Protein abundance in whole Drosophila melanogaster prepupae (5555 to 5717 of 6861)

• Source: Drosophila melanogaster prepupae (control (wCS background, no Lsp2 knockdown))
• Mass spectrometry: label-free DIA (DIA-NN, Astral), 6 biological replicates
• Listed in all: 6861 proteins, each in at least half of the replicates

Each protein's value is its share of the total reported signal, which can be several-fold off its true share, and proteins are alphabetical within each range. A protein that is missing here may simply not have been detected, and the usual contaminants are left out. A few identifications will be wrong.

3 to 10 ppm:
{"Gene": "38B.13", "Accession": "Q9VIP3", "Protein name": "FI02810p"}
{"Gene": "Acf", "Accession": "Q9V9T4", "Protein name": "ATP-dependent chromatin assembly factor large subunit"}
{"Gene": "AdipoR", "Accession": "Q9VCY8", "Protein name": "Adiponectin receptor protein"}
{"Gene": "Aef1", "Accession": "M9PG42", "Protein name": "Adult enhancer factor 1, isoform D"}
{"Gene": "Alg10", "Accession": "Q8T8L8", "Protein name": "Dol-P-Glc:Glc(2)Man(9)GlcNAc(2)-PP-Dol alpha-1,2-glucosyltransferase"}
{"Gene": "anon-38C.22", "Accession": "Q9W5U8", "Protein name": "Uncharacterized protein, isoform A"}
{"Gene": "APC4", "Accession": "E1JJG4", "Protein name": "Anaphase-promoting complex subunit 4"}
{"Gene": "AstC", "Accession": "Q95NV8", "Protein name": "Allatostatin C, isoform B"}
{"Gene": "Axn", "Accession": "Q9V407", "Protein name": "Axin"}
{"Gene": "Bap170", "Accession": "A1Z6M0", "Protein name": "Brahma associated protein 170kD"}
{"Gene": "barr", "Accession": "Q9VIP9", "Protein name": "Condensin complex subunit 2"}
{"Gene": "BcDNA:GH05731", "Accession": "Q9W308", "Protein name": "GH05731p"}
{"Gene": "BcDNA:LD29166", "Accession": "Q9VNX9", "Protein name": "Matrix-remodeling-associated protein 7"}
{"Gene": "BcDNA:LP02641", "Accession": "Q86BQ6", "Protein name": "Kelch-like protein diablo"}
{"Gene": "BcDNA:LP07417", "Accession": "Q9W5E7", "Protein name": "LP07417p"}
{"Gene": "BcDNA:RH51268", "Accession": "Q9VW17", "Protein name": "RE58036p"}
{"Gene": "Bdbt", "Accession": "Q9VDE4", "Protein name": "Protein Bride of doubletime"}
{"Gene": "BEST:LD29336", "Accession": "Q9VX38", "Protein name": "CG8326-PA"}
{"Gene": "BG:DS01368.1", "Accession": "M9PBB3", "Protein name": "Uncharacterized protein, isoform D"}
{"Gene": "bin3", "Accession": "Q7K480", "Protein name": "7SK snRNA methylphosphate capping enzyme bin3"}
{"Gene": "BORCS7", "Accession": "A1ZBV5", "Protein name": "BLOC-1-related complex subunit 7"}
{"Gene": "btv", "Accession": "Q0E8P6", "Protein name": "Beethoven"}
{"Gene": "Cda5", "Accession": "Q9VPI3", "Protein name": "Chitin deacetylase-like 5, isoform B"}
{"Gene": "CDK2AP1", "Accession": "M9PEA2", "Protein name": "CDK2-associated protein 1, isoform B"}
{"Gene": "CG13498", "Accession": "A8DYL2", "Protein name": "Uncharacterized protein, isoform G"}
{"Gene": "CG14558", "Accession": "Q8SYP1", "Protein name": "RE49668p"}
{"Gene": "CG1523", "Accession": "Q9VAT2", "Protein name": "DDB1- and CUL4-associated factor 10 homolog"}
{"Gene": "CG16790", "Accession": "Q9VHB3", "Protein name": "U6 snRNA phosphodiesterase 1"}
{"Gene": "CG3568", "Accession": "Q9W4J9", "Protein name": "ADP-ribosylarginine hydrolase CG3568"}
{"Gene": "CG3792", "Accession": "Q9VMW8", "Protein name": "Mannose-P-dolichol utilization defect 1 protein homolog"}
{"Gene": "CG3857", "Accession": "O46080", "Protein name": "Protein SMG9"}
{"Gene": "CG40498-RF", "Accession": "A8Y4V5", "Protein name": "FI20903p1"}
{"Gene": "CG6966", "Accession": "Q9VFD5", "Protein name": "Protein fem-1 homolog CG6966"}
{"Gene": "ChAT", "Accession": "P07668", "Protein name": "Choline O-acetyltransferase"}
{"Gene": "chr3R_10081851_10082659.0", "Accession": "A0A0B4K650", "Protein name": "Serine protease gd N-terminal domain-containing protein"}
{"Gene": "ci", "Accession": "P19538", "Protein name": "Transcriptional activator cubitus interruptus"}
{"Gene": "Coq3", "Accession": "E1JHN2", "Protein name": "Ubiquinone biosynthesis O-methyltransferase, mitochondrial"}
{"Gene": "Cpr62Bb", "Accession": "Q9W078", "Protein name": "Cuticular protein 62Bb, isoform A"}
{"Gene": "Cyp28c1", "Accession": "Q9VYT8", "Protein name": "Probable cytochrome P450 28c1"}
{"Gene": "Cyp4e1", "Accession": "Q9V4T5", "Protein name": "Probable cytochrome P450 4e1"}
{"Gene": "Cyp4g15", "Accession": "Q9VYY4", "Protein name": "Cytochrome P450 4g15"}
{"Gene": "Dcr-1", "Accession": "Q9VCU9", "Protein name": "Endoribonuclease Dcr-1"}
{"Gene": "Ddx56", "Accession": "Q9VRI0", "Protein name": "RNA helicase"}
{"Gene": "Dmel\\CG10051", "Accession": "A1ZBK1", "Protein name": "FXNA-like protease"}
{"Gene": "Dmel\\CG11034", "Accession": "Q9VMM2", "Protein name": "Venom dipeptidyl peptidase 4"}
{"Gene": "Dmel\\CG11279", "Accession": "Q9VU46", "Protein name": "GEO07182p1"}
{"Gene": "Dmel\\CG1146", "Accession": "Q9W009", "Protein name": "GH12037p"}
{"Gene": "Dmel\\CG11523", "Accession": "Q9VNV2", "Protein name": "GEO05133p1"}
{"Gene": "Dmel\\CG11808", "Accession": "Q7K1H5", "Protein name": "GH08125p"}
{"Gene": "Dmel\\CG11970", "Accession": "Q9Y0Z1", "Protein name": "BcDNA.LD23876"}
{"Gene": "Dmel\\CG12091", "Accession": "Q9W0E2", "Protein name": "Protein phosphatase"}
{"Gene": "Dmel\\CG12974", "Accession": "Q7KTW4", "Protein name": "RE38102p"}
{"Gene": "Dmel\\CG13367", "Accession": "Q9W5E2", "Protein name": "EG:115C2.8 protein"}
{"Gene": "Dmel\\CG14985", "Accession": "Q9VZK1", "Protein name": "FI11682p"}
{"Gene": "Dmel\\CG15611", "Accession": "A1ZAQ4", "Protein name": "Uncharacterized protein, isoform A"}
{"Gene": "Dmel\\CG15739", "Accession": "Q9VYT0", "Protein name": "RE04130p"}
{"Gene": "Dmel\\CG17751", "Accession": "Q9VDV8", "Protein name": "Major facilitator superfamily (MFS) profile domain-containing protein"}
{"Gene": "Dmel\\CG18327", "Accession": "A1Z9L9", "Protein name": "Uncharacterized protein, isoform A"}
{"Gene": "Dmel\\CG2247", "Accession": "M9NF18", "Protein name": "Uncharacterized protein, isoform D"}
{"Gene": "Dmel\\CG2540", "Accession": "Q9VYK7", "Protein name": "glutathione-specific gamma-glutamylcyclotransferase"}
{"Gene": "Dmel\\CG31800", "Accession": "Q8INX1", "Protein name": "Uncharacterized protein"}
{"Gene": "Dmel\\CG34206", "Accession": "A8DYL4", "Protein name": "Uncharacterized protein"}
{"Gene": "Dmel\\CG3520", "Accession": "Q9W1Q5", "Protein name": "FI21439p1"}
{"Gene": "Dmel\\CG40470", "Accession": "Q7PLV6", "Protein name": "FI02158p"}
{"Gene": "Dmel\\CG4822", "Accession": "Q9VPJ7", "Protein name": "FI05267p"}
{"Gene": "Dmel\\CG5742", "Accession": "A0A0B4KFB5", "Protein name": "Uncharacterized protein, isoform C"}
{"Gene": "Dmel\\CG5849", "Accession": "Q9VD87", "Protein name": "Aminopeptidase"}
{"Gene": "Dmel\\CG5938", "Accession": "Q0KI06", "Protein name": "Uncharacterized protein, isoform A"}
{"Gene": "Dmel\\CG6665", "Accession": "A1ZAM0", "Protein name": "Uncharacterized protein"}
{"Gene": "Dmel\\CG6683", "Accession": "Q9VSL0", "Protein name": "LD07728p"}
{"Gene": "Dmel\\CG7016", "Accession": "Q9VC23", "Protein name": "RE22192p"}
{"Gene": "Dmel\\CG7778", "Accession": "Q9VLN8", "Protein name": "GH17475p"}
{"Gene": "Dmel\\CG8001", "Accession": "Q8SX92", "Protein name": "GH28796p"}
{"Gene": "Dmel\\CG8500", "Accession": "Q9VH66", "Protein name": "FI18258p1"}
{"Gene": "Dmel\\CG8519", "Accession": "Q9VRY2", "Protein name": "small monomeric GTPase"}
{"Gene": "dSLC5A3", "Accession": "Q8SWV5", "Protein name": "LD47995p"}
{"Gene": "Dyrk2", "Accession": "Q9V3D5", "Protein name": "Dual specificity tyrosine-phosphorylation-regulated kinase 2"}
{"Gene": "ear", "Accession": "Q9VF92", "Protein name": "ENL/AF9-related, isoform A"}
{"Gene": "Ell", "Accession": "Q9VW51", "Protein name": "RNA polymerase II elongation factor Ell"}
{"Gene": "foi", "Accession": "Q9VSL7", "Protein name": "Zinc transporter foi"}
{"Gene": "Fuca", "Accession": "Q9VTJ4", "Protein name": "Putative alpha-L-fucosidase"}
{"Gene": "gi23171351", "Accession": "Q9VF91", "Protein name": "FI21235p1"}
{"Gene": "Glos", "Accession": "Q9W4N9", "Protein name": "Gem-associated protein 4a"}
{"Gene": "Hsp70Ab/Hsp70Aa", "Accession": "P02825", "Protein name": "Major heat shock 70 kDa protein Ab"}
{"Gene": "IntS4", "Accession": "Q9W3E1", "Protein name": "Integrator complex subunit 4"}
{"Gene": "klar", "Accession": "M9PGK7", "Protein name": "Klarsicht, isoform E"}
{"Gene": "Klp68D", "Accession": "P46867", "Protein name": "Kinesin-like protein Klp68D"}
{"Gene": "l(3)07882", "Accession": "Q9VEJ2", "Protein name": "Nucleolar protein 14 homolog"}
{"Gene": "l(3)mbt", "Accession": "Q9VB52", "Protein name": "LD05287p"}
{"Gene": "l(3)psg2", "Accession": "Q9VRM6", "Protein name": "Lethal (3) persistent salivary gland 2"}
{"Gene": "lectin-24Db", "Accession": "Q9VQX3", "Protein name": "HL05328p"}
{"Gene": "Mal-A4", "Accession": "A1Z7E8", "Protein name": "alpha-glucosidase"}
{"Gene": "Mettl5", "Accession": "Q8MSW4", "Protein name": "rRNA N(6)-adenosine-methyltransferase Mettl5"}
{"Gene": "Mnn1", "Accession": "Q9VM47", "Protein name": "Menin"}
{"Gene": "mthl9", "Accession": "Q9W0R6", "Protein name": "Probable G-protein coupled receptor Mth-like 9"}
{"Gene": "MTPAP", "Accession": "O46102", "Protein name": "Poly(A) RNA polymerase, mitochondrial"}
{"Gene": "Naa60", "Accession": "Q95SX8", "Protein name": "N-alpha-acetyltransferase 60"}
{"Gene": "Nbr", "Accession": "Q9VIF1", "Protein name": "Exonuclease mut-7 homolog"}
{"Gene": "NELF-B", "Accession": "Q9Y113", "Protein name": "Negative elongation factor B"}
{"Gene": "Nha2", "Accession": "A0A0B4K6G5", "Protein name": "Na[+]/H[+] hydrogen antiporter 2, isoform B"}
{"Gene": "Nost", "Accession": "X2JAX8", "Protein name": "Nostrin, isoform H"}
{"Gene": "ocm", "Accession": "Q9W198", "Protein name": "Over compensating males, isoform A"}
{"Gene": "olf413", "Accession": "Q6NP60", "Protein name": "MOXD1 homolog 2"}
{"Gene": "Ork1", "Accession": "Q94526", "Protein name": "Open rectifier potassium channel protein 1"}
{"Gene": "Parg", "Accession": "O46043", "Protein name": "Poly(ADP-ribose) glycohydrolase"}
{"Gene": "Parp", "Accession": "P35875", "Protein name": "Poly [ADP-ribose] polymerase"}
{"Gene": "pasha", "Accession": "Q9V9V7", "Protein name": "LD23072p"}
{"Gene": "Phs", "Accession": "Q9VUS0", "Protein name": "FI01202p"}
{"Gene": "PICK1", "Accession": "X2JDZ1", "Protein name": "PRKCA-binding protein"}
{"Gene": "Polr1F", "Accession": "Q9VM72", "Protein name": "RNA polymerase I subunit F"}
{"Gene": "Polr1H", "Accession": "Q9VD81", "Protein name": "DNA-directed RNA polymerase subunit"}
{"Gene": "PXo", "Accession": "Q9VRR2", "Protein name": "Solute carrier family 53 member 1"}
{"Gene": "RhoGAP100F", "Accession": "Q9V9S7", "Protein name": "Rho GTPase-activating protein 100F"}
{"Gene": "roq", "Accession": "Q9VV48", "Protein name": "RING-type E3 ubiquitin transferase"}
{"Gene": "RtGEF", "Accession": "A8DZ20", "Protein name": "Rho-type guanine nucleotide exchange factor, isoform D"}
{"Gene": "Rubicon", "Accession": "Q9W3C9", "Protein name": "Rubicon, isoform A"}
{"Gene": "sbb", "Accession": "A0A0B4KEU2", "Protein name": "Scribbler, isoform J"}
{"Gene": "SCCRO", "Accession": "Q9VUQ8", "Protein name": "DCN1-like protein 1"}
{"Gene": "SCCRO3", "Accession": "Q8T8S1", "Protein name": "DCN1-like protein 3"}
{"Gene": "Sema2b", "Accession": "A1ZAF5", "Protein name": "Semaphorin-2A"}
{"Gene": "shtd", "Accession": "Q9VXV3", "Protein name": "Shattered"}
{"Gene": "side-V", "Accession": "A0A0C4DH96", "Protein name": "Sidestep V, isoform B"}
{"Gene": "Slc25A46a", "Accession": "Q9VXK8", "Protein name": "GH15472p"}
{"Gene": "slif", "Accession": "Q9VNP7", "Protein name": "LD37241p"}
{"Gene": "spn-F", "Accession": "Q9V9Y9", "Protein name": "Protein spindle-F"}
{"Gene": "stan", "Accession": "Q9V5N8", "Protein name": "Protocadherin-like wing polarity protein stan"}
{"Gene": "Su(var)3-3", "Accession": "Q9VW97", "Protein name": "Possible lysine-specific histone demethylase 1"}
{"Gene": "Su(var)3-7", "Accession": "P20193", "Protein name": "Protein suppressor of variegation 3-7"}
{"Gene": "Svip", "Accession": "Q8IQC6", "Protein name": "Small VCP interacting protein, isoform A"}
{"Gene": "sxe2", "Accession": "Q9VEY9", "Protein name": "GH15759p"}
{"Gene": "Syx4", "Accession": "Q7KVY7", "Protein name": "Syntaxin-4"}
{"Gene": "tank", "Accession": "Q9VR33", "Protein name": "IP13216p"}
{"Gene": "temp", "Accession": "Q9W501", "Protein name": "LD45906p"}
{"Gene": "teq", "Accession": "Q9VSU2", "Protein name": "Tequila, isoform G"}
{"Gene": "tgo", "Accession": "O15945", "Protein name": "Aryl hydrocarbon receptor nuclear translocator homolog"}
{"Gene": "thoc6", "Accession": "Q9VTV1", "Protein name": "THO complex subunit 6"}
{"Gene": "Trc8", "Accession": "Q7KRW1", "Protein name": "Protein TRC8 homolog"}
{"Gene": "Trmt10A", "Accession": "Q9VR56", "Protein name": "tRNA (guanine(9)-N(1))-methyltransferase Trmt10A"}
{"Gene": "trus", "Accession": "Q9VG62", "Protein name": "Toys are us"}
{"Gene": "vir", "Accession": "Q9W1R5", "Protein name": "Protein virilizer"}
{"Gene": "Vostok", "Accession": "Q7K4R2", "Protein name": "LD26477p"}
{"Gene": "wapl", "Accession": "Q9W517", "Protein name": "Protein wings apart-like"}
{"Gene": "Xpd", "Accession": "Q7KVP9", "Protein name": "General transcription and DNA repair factor IIH helicase subunit XPD"}
{"Gene": "Zip99C", "Accession": "Q9VAF0", "Protein name": "Zinc transporter ZIP13 homolog"}

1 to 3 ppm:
{"Gene name": "axed", "Accession": "A0A4D6K4X9", "Protein": "Axundead, isoform F"}
{"Gene name": "Bap111", "Accession": "Q9W384", "Protein": "Brahma associated protein 111kD"}
{"Gene name": "CG15027", "Accession": "Q9VXY4", "Protein": "Translation machinery-associated protein 16 homolog"}
{"Gene name": "CG4456", "Accession": "P22978", "Protein": "Rhodanese domain-containing protein CG4456"}
{"Gene name": "Dmel\\CG13016", "Accession": "A1Z9L5", "Protein": "FI21814p1"}
{"Gene name": "Dmel\\CG14304", "Accession": "Q9VE59", "Protein": "Uncharacterized protein, isoform A"}
{"Gene name": "Dmel\\CG32483", "Accession": "Q8IRI8", "Protein": "Retinoid-inducible serine carboxypeptidase"}
{"Gene name": "Dmel\\CG9864", "Accession": "Q494G1", "Protein": "LP19554p"}
{"Gene name": "Ent1", "Accession": "Q9VPP0", "Protein": "Equilibrative nucleoside transporter 1, isoform A"}
{"Gene name": "euc", "Accession": "A0A0B4K7H3", "Protein": "Eucalyptus, isoform B"}
{"Gene name": "Fcp1", "Accession": "Q9W147", "Protein": "RNA polymerase II subunit A C-terminal domain phosphatase"}
{"Gene name": "form3", "Accession": "A8JNM1", "Protein": "Formin 3, isoform B"}
{"Gene name": "Gbeta5", "Accession": "Q9W3J1", "Protein": "Gbeta5"}
{"Gene name": "jub", "Accession": "Q9VY77", "Protein": "LIM domain-containing protein jub"}
{"Gene name": "kibra", "Accession": "Q9VFG8", "Protein": "Protein kibra"}
{"Gene name": "Mink", "Accession": "Q9VC08", "Protein": "LD43724p"}
{"Gene name": "pkaap", "Accession": "Q9V3I3", "Protein": "FI03282p"}
{"Gene name": "Rab3-GEF", "Accession": "A0A1Z1CSK9", "Protein": "MAP kinase-activating death domain protein"}
{"Gene name": "Rab30", "Accession": "Q9VM50", "Protein": "Ras-related protein Rab-30"}